# Dietary restriction versus ad libitum feeding in mouse small intestinal crypts (1 to 134 of 268)

Small intestinal crypts were isolated from young mice that were either fed freely or kept on a short period of dietary restriction. Hmgcs2 is the rate-limiting enzyme of ketone body synthesis and is induced by fasting through PPAR-alpha. Ketone bodies have been proposed to influence how intestinal stem cells choose between differentiated fates.

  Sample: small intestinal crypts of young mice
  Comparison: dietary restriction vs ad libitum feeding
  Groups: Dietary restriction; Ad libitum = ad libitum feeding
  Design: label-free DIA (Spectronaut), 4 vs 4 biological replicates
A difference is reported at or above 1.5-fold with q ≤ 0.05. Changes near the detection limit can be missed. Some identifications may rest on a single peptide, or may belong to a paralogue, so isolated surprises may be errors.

Of 5339 proteins compared, 205 were higher and 63 lower in “Dietary restriction” than in “Ad libitum”.

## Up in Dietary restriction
  Fam177a1 – Protein FAM177A1 [6.2×, 4/4 agree]
  Aldh1a7 – Aldehyde dehydrogenase, cytosolic 1 [5.7×, 4/4 agree]
  Acot2 – Acyl-coenzyme A thioesterase 2, mitochondrial [5.6×, 4/4 agree]
  Guca2b – Guanylate cyclase activator 2B [4.8×, 4/4 agree]
  Mrpl57 – Large ribosomal subunit protein mL63 [4.7×, 4/4 agree]
  Gstm6 – Glutathione S-transferase Mu 6 [4.2×, 4/4 agree]
  Nploc4 – Nuclear protein localization protein 4 homolog [4×, 4/4 agree]
  Hmgcs2 – Hydroxymethylglutaryl-CoA synthase, mitochondrial [3.8×, 4/4 agree]
  Acox2 – Peroxisomal acyl-coenzyme A oxidase 2 [3.8×, 4/4 agree]
  Cyp2d11 – Cytochrome P450 2D11 [3.7×, 4/4 agree]
  Acaa1b – 3-ketoacyl-CoA thiolase B, peroxisomal [3.7×, 4/4 agree]
  Cyp3a11 – Cytochrome P450 3A11 [3.7×, 4/4 agree]
  Kifc1 – Kinesin-like protein KIFC1 [3.4×, 4/4 agree]
  Arhgef12 – Rho guanine nucleotide exchange factor 12 [3.2×, 4/4 agree]
  Cyp4b1 – Cytochrome P450 4B1 [3×, 4/4 agree]
  Rps19bp1 – Active regulator of SIRT1 [2.9×, 4/4 agree]
  Slc5a12 – Sodium-coupled monocarboxylate transporter 2 [2.9×, 4/4 agree]
  Ces1e – Carboxylesterase 1E [2.9×, 4/4 agree]
  Aftph – Aftiphilin [2.9×, 4/4 agree]
  Atg16l1 – Autophagy-related protein 16-1 [2.8×, 4/4 agree]
  Dnttip1 – Deoxynucleotidyltransferase terminal-interacting protein 1 [2.7×, 4/4 agree]
  Aldh1a1 – Aldehyde dehydrogenase 1A1 [2.7×, 4/4 agree]
  Tcf20 – Transcription factor 20 [2.7×, 2/2 agree]
  Vps33b – Vacuolar protein sorting-associated protein 33B [2.7×, 4/4 agree]
  Zfp82 – Zinc finger protein 82 [2.6×, 4/4 agree]
  Crb3 – Protein crumbs homolog 3 [2.6×, 4/4 agree]
  Gsta1 – Glutathione S-transferase A1 [2.5×, 4/4 agree]
  Ms4a10 – Membrane-spanning 4-domains subfamily A member 10 [2.5×, 4/4 agree]
  Stom – Stomatin [2.5×, 4/4 agree]
  Fabp1 – Fatty acid-binding protein, liver [2.5×, 4/4 agree]
  Apoa4 – Apolipoprotein A-IV [2.5×, 4/4 agree]
  Mt2 – Metallothionein-2 [2.5×, 4/4 agree]
  Smpdl3b – Acid sphingomyelinase-like phosphodiesterase 3b [2.4×, 4/4 agree]
  Sardh – Sarcosine dehydrogenase, mitochondrial [2.4×, 4/4 agree]
  Kpna1 – Importin subunit alpha-5 [2.4×, 4/4 agree]
  Tns3 – Tensin-3 [2.4×, 4/4 agree]
  Gstm1 – Glutathione S-transferase Mu 1 [2.4×, 4/4 agree]
  Gk – Glycerol kinase [2.4×, 4/4 agree]
  Rab11fip3 – Rab11 family-interacting protein 3 [2.3×, 4/4 agree]
  Crocc – Rootletin [2.3×, 4/4 agree]
  Slc6a19 – Sodium-dependent neutral amino acid transporter B(0)AT1 [2.3×, 4/4 agree]
  Slc2a5 – Solute carrier family 2, facilitated glucose transporter member 5 [2.3×, 4/4 agree]
  Tacc2 – Transforming acidic coiled-coil-containing protein 2 [2.3×, 4/4 agree]
  Ugt2b17 – UDP-glucuronosyltransferase 2B17 [2.3×, 4/4 agree]
  Nat8 – N-acetyltransferase 8 [2.3×, 4/4 agree]
  Itch – E3 ubiquitin-protein ligase Itchy [2.3×, 4/4 agree]
  Flvcr1 – Choline/ethanolamine transporter FLVCR1 [2.2×, 4/4 agree]
  Mettl8 – tRNA N(3)-cytidine methyltransferase METTL8, mitochondrial [2.2×, 4/4 agree]
  Abcb1a – ATP-dependent translocase ABCB1 [2.2×, 4/4 agree]
  Susd2 – Sushi domain-containing protein 2 [2.2×, 4/4 agree]
  Sorbs1 – Sorbin and SH3 domain-containing protein 1 [2.2×, 4/4 agree]
  Abcb11 – Bile salt export pump [2.2×, 4/4 agree]
  Gstm3 – Glutathione S-transferase Mu 3 [2.2×, 4/4 agree]
  Cir1 – Corepressor interacting with RBPJ 1 [2.2×, 4/4 agree]
  Btnl2 – Butyrophilin-like protein 2 [2.2×, 4/4 agree]
  Hpgd – 15-hydroxyprostaglandin dehydrogenase [NAD(+)] [2.2×, 4/4 agree]
  Abcg2 – Broad substrate specificity ATP-binding cassette transporter ABCG2 [2.2×, 4/4 agree]
  Clasp1 – CLIP-associating protein 1 [2.2×, 4/4 agree]
  Cyp2c55 – Cytochrome P450 2C55 [2.2×, 4/4 agree]
  Acot4 – Peroxisomal succinyl-coenzyme A thioesterase [2.2×, 4/4 agree]
  Tubal3 – Tubulin alpha chain-like 3 [2.2×, 4/4 agree]
  Cd36 – Platelet glycoprotein 4 [2.2×, 4/4 agree]
  Treh – Trehalase [2.2×, 4/4 agree]
  Akr1b7 – Aldo-keto reductase family 1 member B7 [2.1×, 4/4 agree]
  Iap – Intestinal-type alkaline phosphatase [2.1×, 4/4 agree]
  Gpt – Alanine aminotransferase 1 [2.1×, 4/4 agree]
  Gramd1b – Protein Aster-B [2.1×, 4/4 agree]
  Bag5 – BAG family molecular chaperone regulator 5 [2.1×, 4/4 agree]
  Rab30 – Ras-related protein Rab-30 [2.1×, 4/4 agree]
  Srxn1 – Sulfiredoxin-1 [2.1×, 4/4 agree]
  Rbp2 – Retinol-binding protein 2 [2.1×, 4/4 agree]

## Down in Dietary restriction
  Eif4ebp1 – Eukaryotic translation initiation factor 4E-binding protein 1 [6.7×, 3/3 agree]
  Zmiz1 – Zinc finger MIZ domain-containing protein 1 [6.1×, 3/3 agree]
  Cracr2a – EF-hand calcium-binding domain-containing protein 4B [5.3×, 4/4 agree]
  Ssna1 – Microtubule nucleation factor SSNA1 [3.7×, 3/3 agree]
  LRWD1 – Leucine-rich repeat and WD repeat-containing protein 1 [3.6×, 3/3 agree]
  Atad2 – ATPase family AAA domain-containing protein 2 [3.3×, 4/4 agree]
  Ptprg – Receptor-type tyrosine-protein phosphatase gamma [3.2×, 2/2 agree]
  Fam76b – Protein FAM76B [3×, 4/4 agree]
  Pml – Protein PML [2.9×, 4/4 agree]
  Sra1 – Steroid receptor RNA activator 1 [2.9×, 4/4 agree]
  Gsdmc2 – Gasdermin-C2 [2.8×, 4/4 agree]
  Nusap1 – Nucleolar and spindle-associated protein 1 [2.7×, 3/3 agree]
  Trim32 – E3 ubiquitin-protein ligase TRIM32 [2.7×, 3/3 agree]
  Clca2 – Calcium-activated chloride channel regulator 2 [2.6×, 4/4 agree]
  Hmg20a – High mobility group protein 20A [2.6×, 4/4 agree]
  Kif22 – Kinesin-like protein KIF22 [2.5×, 4/4 agree]
  Smoc2 – SPARC-related modular calcium-binding protein 2 [2.5×, 4/4 agree]
  Elp4 – Elongator complex protein 4 [2.4×, 4/4 agree]
  Ssbp3/Ssbp2 – Single-stranded DNA-binding protein 3 [2.4×, 4/4 agree]
  Tcea3 – Transcription elongation factor A protein 3 [2.3×, 4/4 agree]
  Hpf1 – Histone PARylation factor 1 [2.2×, 4/4 agree]
  Gcg – Pro-glucagon [2.2×, 4/4 agree]
  Cnn3 – Calponin-3 [2×, 4/4 agree]
  Dnajc9 – DnaJ homolog subfamily C member 9 [2×, 4/4 agree]
  Cnot1 – CCR4-NOT transcription complex subunit 1 [2×, 4/4 agree]
  Atxn2 – Ataxin-2 [2×, 4/4 agree]
  Wls – Protein wntless homolog [1.9×, 4/4 agree]
  Jpt1 – Jupiter microtubule associated homolog 1 [1.9×, 4/4 agree]
  Znrd2 – Protein ZNRD2 [1.9×, 4/4 agree]
  Fads2 – Acyl-CoA 6-desaturase [1.9×, 4/4 agree]
  Fam91a1 – Protein FAM91A1 [1.9×, 4/4 agree]
  P10404 – MLV-related proviral Env polyprotein [1.9×, 3/3 agree]
  Pcnp – PEST proteolytic signal-containing nuclear protein [1.8×, 4/4 agree]
  Mad2l1 – Mitotic spindle assembly checkpoint protein MAD2A [1.8×, 4/4 agree]
  Cfdp1 – Craniofacial development protein 1 [1.8×, 4/4 agree]
  Dmd – Dystrophin [1.8×, 4/4 agree]
  Ptma – Prothymosin alpha [1.8×, 4/4 agree]
  Znf598 – E3 ubiquitin-protein ligase ZNF598 [1.7×, 4/4 agree]
  Hmgb3 – High mobility group protein B3 [1.7×, 4/4 agree]
  Fkbp4 – Peptidyl-prolyl cis-trans isomerase FKBP4 [1.7×, 4/4 agree]
  Kpna2 – Importin subunit alpha-1 [1.7×, 4/4 agree]
  Gjb1 – Gap junction beta-1 protein [1.7×, 3/3 agree]
  Pcna – Proliferating cell nuclear antigen [1.7×, 4/4 agree]
  Znf800 – Zinc finger protein 800 [1.7×, 4/4 agree]
  Aurkb – Aurora kinase B [1.7×, 4/4 agree]
  Ppwd1 – Peptidylprolyl isomerase domain and WD repeat-containing protein 1 [1.7×, 4/4 agree]
  Stmn2 – Stathmin-2 [1.7×, 4/4 agree]
  Top2a – DNA topoisomerase 2-alpha [1.6×, 4/4 agree]
  Gpr108 – Protein GPR108 [1.6×, 3/3 agree]
  Ciao2b – Cytosolic iron-sulfur assembly component 2B [1.6×, 4/4 agree]
  Rfc3 – Replication factor C subunit 3 [1.6×, 4/4 agree]
  Itpr3 – Inositol 1,4,5-trisphosphate-gated calcium channel ITPR3 [1.6×, 4/4 agree]
  Etv6 – Transcription factor ETV6 [1.6×, 4/4 agree]
  Sort1 – Sortilin [1.6×, 4/4 agree]
  Acsm3 – Acyl-coenzyme A synthetase ACSM3, mitochondrial [1.6×, 4/4 agree]
  Clcn3 – H(+)/Cl(-) exchange transporter 3 [1.6×, 4/4 agree]
  Kdm1b – Lysine-specific histone demethylase 1B [1.6×, 4/4 agree]
  Edf1 – Endothelial differentiation-related factor 1 [1.6×, 4/4 agree]
  Sfswap – Splicing factor, suppressor of white-apricot homolog [1.6×, 4/4 agree]
  Carm1 – Histone-arginine methyltransferase CARM1 [1.6×, 4/4 agree]
  Pex3 – Peroxisomal biogenesis factor 3 [1.6×, 4/4 agree]
  Isyna1 – Inositol-3-phosphate synthase 1 [1.5×, 4/4 agree]
  Anxa5 – Annexin A5 [1.5×, 4/4 agree]

Restriction raises Hmgcs2 and enzymes of peroxisomal fatty acid oxidation (Acox1, Acox2, Acaa1b) along with Acot2, a typical fasting lipid-catabolic programme. Several proliferation and mitosis proteins fall, including Top2a, Mad2l1, Nusap1, Kif22 and Atad2, which fits slower cell division under restricted feeding. Some brush-border proteins also rise, so part of the change may reflect more differentiated cells in the crypt preparations.